Title: Plasmodium falciparum XAP-5 DNA binding protein, putative (PF3D7_0530600) [Q8I3G2]

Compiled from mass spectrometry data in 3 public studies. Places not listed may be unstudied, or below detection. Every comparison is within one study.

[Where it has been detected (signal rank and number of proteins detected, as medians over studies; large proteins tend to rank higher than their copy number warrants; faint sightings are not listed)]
cultured cells	no. 1900 of 3800 (2 studies, 1800 to 2000)
gametocytes	no. 2000 of 4300 (1 study)
asexual blood stage (Plasmodium falciparum with Homo sapiens)	no. 3900 of 5900 (1 study)